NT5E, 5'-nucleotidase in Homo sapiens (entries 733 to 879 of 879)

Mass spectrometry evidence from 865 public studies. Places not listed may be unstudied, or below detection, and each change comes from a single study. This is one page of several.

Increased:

human SW1222 colorectal cancer cells; hypoxia vs normoxia, both at pH 6.4: 1.9× (n=3)
human SW1222 colorectal cancer cells; acidic pH 6.4 vs pH 7.4, both in hypoxia: 1.8× (n=3)
human T24 bladder cancer cells; 300 nM violacein (24 h) vs DMSO vehicle: 1.5× (n=5)
PMA-differentiated human THP-1 macrophages vs human THP-1 cells; PMA-differentiated M0 macrophages vs undifferentiated THP-1 monocytes: 20× (n=3)
human U251 glioblastoma cells under continuous temozolomide treatment; temozolomide for 6 days vs untreated: 3.1× (n=5)
human U251 glioblastoma cells under continuous temozolomide treatment; temozolomide for 10 days vs untreated: 3.5× (n=5)
human U251 glioblastoma cells under continuous temozolomide treatment; temozolomide for 13 days vs untreated: 2.1× (n=5)
human U251 glioblastoma cells under continuous temozolomide treatment; temozolomide for 21 days vs untreated: 2.1× (n=5)
extracellular vesicles from human U266 multiple myeloma cells vs extracellular vesicles from human MM.1s multiple myeloma cells; U266 EVs vs MM.1s EVs: 11× (n=3)
human UM-Chor1 chordoma cells expressing Cas9; TBXT-inhibiting DARPin D4 vs control DARPin E3_5, both with non-targeting sgRNA: 2.3× (n=3)
human UM-Chor1 chordoma cells expressing Cas9; TBXT-inhibiting DARPin D4 vs control DARPin E3_5, both with IGFBP3 knockout: 2.6× (n=3)
human WI-38 fibroblast cells; aging vs control: 1.7×
human WPMY-1 prostate stromal cells; miR-141 overexpression vs scrambled control: 2× (n=3)

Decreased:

human A431 epidermoid carcinoma cells; gefitinib (48 h) vs untreated, both with BCL6 siRNA: 1.3× (n=3)
adrenal gland tissue from children; adrenocortical tumour vs normal adrenal tissue: 3.2× (n=32)
albumin-depleted amniotic fluid from pregnant women; about 26 weeks vs about 20 weeks of gestation: 2.9× (n=7)
albumin-depleted amniotic fluid from pregnant women; about 31-33 weeks vs about 20 weeks of gestation: 4.3× (n=7)
albumin-depleted amniotic fluid from pregnant women; about 31-33 weeks vs about 26 weeks of gestation: 1.8× (n=7)
extracellular vesicles isolated from human amniotic fluid; term vs second trimester gestation: 19× (n=6)
primary B cells isolated from human peripheral blood and cultured; EBV infection (2 days) vs uninfected: 2.1× (n=3)
primary B cells isolated from human peripheral blood and cultured; EBV infection (4 days) vs uninfected: 7.4× (n=3)
primary B cells isolated from human peripheral blood and cultured; EBV infection (7 days) vs uninfected: 11× (n=3)
primary B cells isolated from human peripheral blood and cultured; EBV infection (14 days) vs uninfected: 13× (n=3)
primary B cells isolated from human peripheral blood and cultured; EBV infection (28 days) vs uninfected: 11× (n=3)
plasma-derived extracellular vesicles from patients with visceral leishmaniasis; 3 months after liposomal amphotericin B treatment vs active disease before treatment: 3.6× (n=3, technical repeats)
concentrated conditioned medium of human bone marrow-derived multipotent stromal cells cultured in serum-free medium; IFN-gamma vs untreated: 1.6× (n=4)
concentrated conditioned medium of human bone marrow-derived multipotent stromal cells cultured in serum-free medium; CHIR99021 plus IFN-gamma vs untreated: 1.5× (n=4)
surgically resected breast tissue from patients with triple-negative breast cancer; triple-negative breast tumor vs matched adjacent non-tumor tissue: 3.2× (n=9)
human C3A hepatocellular carcinoma cells; 3D culture vs 2D culture: 1.6× (n=3)
engineered cardiac microtissues from human embryonic stem cell-derived cardiomyocytes and fibroblasts; hESC-macrophage engraftment vs no macrophages, day 3: 1.5× (n=7)
engineered cardiac microtissues from human embryonic stem cell-derived cardiomyocytes and fibroblasts; hESC-macrophage engraftment vs no macrophages, day 14: 2.2× (n=9)
human clear cell renal cell carcinoma (ccRCC) cell line cells; STBD1 siRNA knockdown vs control siRNA: 2.2× (n=3)
brain microvessels isolated from post-mortem human cortex; development group (neonates and infants) vs children and adults: 4× (n=10)
primary chronic lymphocytic leukemia B cells from peripheral blood of patients, cultured ex vivo; 96 h after BCR stimulation vs before stimulation: 4× (n=6)
colon tissue from colorectal cancer patients; colorectal cancer tumor vs adjacent normal tissue: 1.9× (n=45)
conditioned basal media from primary human coronary artery smooth muscle cells; wild-type anastellin (30 µM, 24 h) vs untreated: 2× (n=3)
conditioned basal media from primary human coronary artery smooth muscle cells; L37AY40A mutant anastellin (30 µM, 24 h) vs untreated: 2× (n=3)
cultured human cancer cells carrying mutant p53 R273H; p62 knockdown vs control shRNA: 2× (n=2)
cultured human cancer cells carrying mutant p53 R273H; p53 and p62 double knockdown vs control shRNA: 1.7× (n=2)
adipocytes differentiated in culture from stromal vascular fraction cells of human subcutaneous adipose tissue; rosiglitazone vs solvent control: 2.1× (n=7)
human HCC827 lung adenocarcinoma cells; gefitinib-resistant HCC827/GR vs parental HCC827: 9.2× (n=3)
human HCT116 colorectal cancer cells; BRG1 knockout after 8 months vs early time point: 1.6× (n=2)
human HepG2 cells; PRMT6 knockout vs none, both in JMJD5 knockout cells: 1.6× (n=3)
human HMC3 microglia cells; PLD3 knockout vs wild type: 1.9× (n=3)
human induced pluripotent stem cells 201B7 vs human dermal fibroblasts HDF1388 in culture; iPSC 201B7 vs parental dermal fibroblasts: 120× (n=3)
infrarenal abdominal aorta tissue from human adults; aneurysm tissue without thrombus vs control aorta: 1.9× (n=5)
immortalized human KM155C25 skeletal muscle satellite cells; differentiation day 2 (48 h) vs proliferating myoblasts (day -1): 1.4× (n=3)
immortalized human KM155C25 skeletal muscle satellite cells; differentiation day 3 (72 h) vs proliferating myoblasts (day -1): 1.9× (n=3)
immortalized human KM155C25 skeletal muscle satellite cells; differentiation day 4 (96 h) vs proliferating myoblasts (day -1): 2.2× (n=3)
formalin-fixed paraffin-embedded liver tissue from patients with hepatocellular carcinoma; lymphocyte-rich hepatocellular carcinoma vs adjacent normal tissue: 3.6× (n=13)
early-stage non-small cell lung cancer tumours; large cell neuroendocrine carcinoma vs adenocarcinoma: 1.4× (n=10)
primary non-small cell lung tumours from patients; squamous cell carcinoma vs adenocarcinoma: 2× (n=24)
human MCF-7 breast cancer cells; 3T3-L1A-derived extracellular vesicles (2 µg/ml, 48 h) vs untreated: 1.8× (n=9)
human MDA-MB-231 breast cancer cells; NEDD4 siRNA knockdown vs control siRNA: 1.3× (n=3)
primary human myotubes differentiated in culture from skeletal muscle myoblasts in serum-free medium; IGF1 supplementation vs none, day 3 of differentiation: 2.4× (n=4)
primary human myotubes differentiated in culture from skeletal muscle myoblasts in serum-free medium; IGF1 supplementation vs none, day 5 of differentiation: 2.4× (n=4)
primary human myotubes differentiated in culture from skeletal muscle myoblasts in serum-free medium; IGF1 supplementation vs none, day 7 of differentiation: 1.9× (n=4)
primary human myotubes differentiated in culture from skeletal muscle myoblasts in serum-free medium; IGF1 supplementation vs none, day 8 of differentiation: 2.3× (n=4); this study has 3 more such comparisons
human OE33 oesophageal adenocarcinoma cells; radioresistant OE33R vs parental radiosensitive OE33P: 5.3× (n=4)
human PANC-1 pancreatic cancer cells; RMC-7977 (24 h) vs DMSO: 1.5× (n=3)
human PANC-1 pancreatic cancer cells; RMC-7977 (168 h) vs DMSO: 2.5× (n=3)
human pancreatic ductal adenocarcinoma cells; sotorasib (3 days) vs DMSO: 2.2× (n=3)
human pancreatic ductal adenocarcinoma cells; sotorasib (5 days) vs DMSO: 2.3× (n=3)
human PaTu-8902 pancreatic cancer cells; 5 uM brequinar (7 days) vs DMSO: 1.5× (n=3)
human PC-3 prostate cancer cells; long-term zinc treatment vs untreated: 2.4× (n=3)
human PSN1 pancreatic cancer cells; JNJ-64619178 plus indisulam (96 h) vs DMSO: 2.2× (n=8)
human RD embryonal rhabdomyosarcoma cells; STAU1 knockdown vs control: 3× (n=3)
human ReNcell neural stem cells differentiated into neurons; day 3 vs day 0 of neuronal induction, 2D culture: 1.6× (n=2)
human ReNcell neural stem cells differentiated into neurons; day 8 vs day 0 of neuronal induction, 2D culture: 1.5× (n=2)
human ReNcell neural stem cells differentiated into neurons; day 18 vs day 0 of neuronal induction, 2D culture: 2.9× (n=2)
human SH-SY5Y neuroblastoma cells; 3% FBS vs 10% FBS, both with retinoic acid for 6 days: 2.2× (n=3)
human SH-SY5Y neuroblastoma cells; differentiation for 10 days vs undifferentiated, wild type: 2.4× (n=3)
full-thickness skin biopsies from leg wounds of healthy older adults; 7 days after wounding vs 1 day after wounding: 1.3× (n=14)
cultured human skin fibroblasts; APBD vs healthy control, untreated, after 48 h starvation: 2.5× (n=3)
human SK-MEL-2 melanoma cells; CDS2 knockout vs control sgRNA: 1.6× (n=4)
human SW620 colorectal adenocarcinoma cells vs human SW480 colorectal adenocarcinoma cells; SW620 vs SW480 cells: 2.6× (n=3)
tissue-engineered human veins; reconditioning with whole blood vs decellularized: 1.4× (n=15)

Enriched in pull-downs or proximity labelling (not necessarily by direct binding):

synthetic peptide pull-downs from human A375 melanoma cell lysate; RUNX1 Leu276 peptide pull-down vs beads only: 2.6× (n=3)
anti-HA pull-downs from human A549 cells constitutively expressing HA-tagged proteins; HA-calnexin pull-down vs HA tag alone, mock-infected: quantified only in CNX mock (n=4)
extracellular vesicles from primary human adipose-derived stem/stromal cells cultured in serum-free medium vs conditioned medium of primary human adipose-derived stem/stromal cells cultured in serum-free medium; extracellular vesicles vs conditioned medium: quantified only in ASC vesicles (n=3)
streptavidin pull-downs of surface proximity-biotinylated proteins from human BLM melanoma cells; anti-PD-L1 proximity biotinylation pull-down vs IgG1 isotype control: 6.6× (n=3)
extracellular vesicles from primary human dermal fibroblasts cultured in serum-free medium vs conditioned medium of primary human dermal fibroblasts cultured in serum-free medium; extracellular vesicles vs conditioned medium: 90× (n=3)
anti-HA pull-downs from human glioblastoma cells; CD47 pull-down vs control vector: 5.4× (n=3)
biotinylated DNA pull-downs from nuclear extracts of human glioblastoma stem cells; IQGAP3 promoter region 1 DNA pull-down vs control pull-down: quantified only in promoter region 1 (n=2)
biotinylated DNA pull-downs from nuclear extracts of human glioblastoma stem cells; IQGAP3 promoter region 2 DNA pull-down vs control pull-down: quantified only in promoter region 2 (n=2)
anti-GFP pull-downs from human HCT116 cells; UTP4-GFP pull-down vs control: 5.3× (n=3)
anti-AAK1 immunoprecipitates from human hTERT RPE1 cells; anti-AAK1 IP from wild-type vs AAK1 knockout cells: 5× (n=4)
anti-HA pull-downs from human MCF-10A cells; HA-PEAK3 pull-down vs empty vector pull-down, both with EGF for 5 min: 2.8× (n=3)
streptavidin pull-downs of biotinylated proteins from human MRC-5/hTERT lung fibroblasts expressing TurboID fusions; TYK2-TurboID vs TurboID-GFP-NES, no IFN-α2: quantified only in TYK2 0 min (n=3)
streptavidin pull-downs of biotinylated proteins from human MRC-5/hTERT lung fibroblasts expressing TurboID fusions; TYK2-TurboID vs TurboID-GFP-NES, both with IFN-α2 for 20 min: quantified only in TYK2 20 min (n=3)
streptavidin pull-downs of biotinylated proteins from human MRC-5/hTERT lung fibroblasts expressing TurboID fusions; TYK2-TurboID vs TurboID-GFP-NES, both with IFN-α2 for 120 min: quantified only in TYK2 120 min (n=3)
streptavidin pull-downs of newly synthesized extracellular matrix proteins from human NCI-H358 lung carcinoma cells grown in decellularized rat lung scaffolds; Ac4GalNAz-labelled pull-down vs vehicle (DMSO) pull-down: 14× (n=3)
streptavidin pull-downs of newly synthesized extracellular matrix proteins from human NCI-H358 lung carcinoma cell tumoroids; Ac4GalNAz-labelled pull-down vs vehicle (DMSO) pull-down: 26× (n=4)
streptavidin pull-downs from patient-derived glioblastoma culture U3047MG; endocytosed biotinylated capture vs control capture, hypoxia: 7.3× (n=3)
NeutrAvidin pull-downs from polarized human T84 cell monolayers on transwell inserts; basolateral biotinylated pull-down vs non-biotinylated background: 35× (n=4)
surface-biotinylated proteins from human U-87 MG glioblastoma cells; biotin-labelled surface pull-down vs no-biotin control: 140× (n=3)
streptavidin pull-downs from human U87MG glioma cells; surface-biotinylated capture vs control capture, normoxia: 20× (n=3)
streptavidin pull-downs from human U87MG glioma cells; surface-biotinylated capture vs control capture, hypoxia: 6.8× (n=3)
streptavidin pull-downs from human U87MG glioma cells; endocytosed biotinylated capture vs control capture, normoxia: 41× (n=3)
streptavidin pull-downs from human U87MG glioma cells; endocytosed biotinylated capture vs control capture, hypoxia: 15× (n=3)

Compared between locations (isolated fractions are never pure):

Homo sapiens; embryonal carcinoma cells vs foreskin fibroblasts: 6.6× lower (n=3)
extracellular vesicles isolated by density gradient from postmortem brain tissue of individuals with Alzheimer's disease; density fraction 4 (endo-lysosomal-enriched EVs) vs fraction 1 (plasma membrane-enriched EVs): 3.5× lower (n=8)
extracellular vesicles isolated by density gradient from postmortem brain tissue of individuals with Alzheimer's disease; density fraction 7 (mitochondria-enriched EVs) vs fraction 4 (endo-lysosomal-enriched EVs): 1.6× lower (n=8)
extracellular vesicles isolated by density gradient from postmortem brain tissue of individuals with Alzheimer's disease; density fraction 8 vs fraction 1: 4.5× lower (n=5)
Homo sapiens culture medium; CAF secretome vs colorectal cancer cell secretome: 1.7× higher (n=9)
Homo sapiens cardiac progenitor cells extracellular vesicles; P1 subpopulation vs unfractionated bulk sEVs: 2.5× higher (n=4)
small extracellular vesicles from human cardiac progenitor cell cultures, SEC-separated; P1 vs P2 subpopulation: 2.1× higher (n=4)
small extracellular vesicles from human cardiac progenitor cell cultures, SEC-separated; P3 vs P2 subpopulation: 2× lower (n=4)
Homo sapiens CD4+ T cells; membrane/organelle fraction vs cytosol, resting cells: 1.9× higher (n=3)
cortical brain tissue of healthy adult humans; isolated cerebral vessels vs bulk cortical tissue: 2.7× higher (n=4)
Homo sapiens; cultured fibroblasts vs cultured keratinocytes: 2.3× higher (n=5)
conditioned medium of human DiFi colorectal cancer cells; exomeres vs extracellular vesicle pellet, 2D culture: 15× lower (n=3)
conditioned medium of human DiFi colorectal cancer cells; supermeres vs extracellular vesicle pellet, 2D culture: quantified only in EV pellet 2D (n=3)
conditioned medium of human DiFi colorectal cancer cells; exomeres vs extracellular vesicle pellet, 3D culture: quantified only in EV pellet 3D (n=3)
conditioned medium of human DiFi colorectal cancer cells; supermeres vs extracellular vesicle pellet, 3D culture: quantified only in EV pellet 3D (n=3)
conditioned medium of human DiFi colorectal cancer cells grown in a 3D hollow-fiber bioreactor; non-vesicular fraction vs small EVs: quantified only in Small EVs (n=4)
Homo sapiens; embryonic stem cells vs foreskin fibroblasts: quantified only in Fibroblasts (n=3)
Homo sapiens; fibroblasts vs embryonic stem cells: 44× higher (n=3)
Homo sapiens; fibroblasts vs iPSCs: 11× higher (n=3)
Homo sapiens; foreskin fibroblasts vs H9 embryonic stem cells: 9.5× higher (n=3)
Homo sapiens; foreskin fibroblasts vs HS980 embryonic stem cells: 9.3× higher (n=3)
Homo sapiens foreskin fibroblasts; nuclear vs cytoplasmic fraction, mock-infected: 61× higher (n=3)
Homo sapiens HBMEC/ciB cells; plasma membrane vs crude membrane in HBMEC/ciB cells: 1.9× higher (n=3)
Homo sapiens hCMEC/D3 cells; plasma membrane vs crude membrane in hCMEC/D3 cells: 1.8× higher (n=3)
Homo sapiens; immortalized HCMEC/D3 cells vs primary HBMVEC: 3.2× lower (n=3)
Homo sapiens; HCT116 vs HCT15 cells, both with BSA vehicle: 7.4× higher (n=6)
Homo sapiens; hepatic stellate cells vs hepatocytes: 20× higher (n=3)
Homo sapiens; HUVECs vs iPSCs: 2.9× higher (n=3)
extracellular vesicles from conditioned medium of human Jurkat cells; 100,000 g pellet vs 10,000 g pellet: 2.1× higher (n=3)
Homo sapiens; KURAMOCHI vs OVSAHO cells: quantified only in KURAMOCHI (n=6)
Homo sapiens; KURAMOCHI vs NIHOVCAR3 cells: 5.6× higher (n=6)
Homo sapiens; KURAMOCHI vs CAOV3 cells: 1.7× lower (n=6)
Homo sapiens; liver sinusoidal endothelial cells vs hepatocytes: 12× higher (n=3)
Homo sapiens extracellular vesicles; MDA-MB-231 exosomes vs MCF7 exosomes: 7.9× higher (n=4)
Homo sapiens extracellular vesicles; MDA-MB-453 exosomes vs MCF7 exosomes: 20× lower (n=4)
serum-free conditioned medium of human MRC5 lung fibroblasts; extracellular vesicle fraction vs soluble factor fraction: 19× higher (n=5)
Homo sapiens; islets vs exocrine tissue, non-pregnant: 2.8× lower (n=6)
Homo sapiens; stroma vs tumor epithelium: 2.2× higher (n=15)
Homo sapiens cell surface; RS4;11 B-ALL cells vs EBV B lymphoblastoid cells: 9.3× higher (n=3)
human SW480 colorectal cancer cells; small extracellular vesicles vs cell lysate: quantified only in SW480 sEV (n=3)
human SW480 colorectal cancer cells; large extracellular vesicles vs cell lysate: quantified only in SW480 lEV (n=3)
human SW480 colorectal cancer cells; small membrane-bound remnants vs cell lysate: quantified only in SW480 sMB-R (n=3)
Homo sapiens; fibroblast-like synoviocytes vs mesenchymal stromal cells: 2.8× higher (n=5)
Homo sapiens trophectoderm stem cells; extracellular vesicles vs whole cell lysate: 23× higher (n=6)
Homo sapiens; visceral vs subcutaneous adipose tissue: 2.3× higher (n=32)
Homo sapiens; whole adipose tissue vs stromal vascular fraction: 2.5× lower (n=7)
Homo sapiens extracellular vesicles; ZR-75 exosomes vs MCF7 exosomes: 5.1× lower (n=4)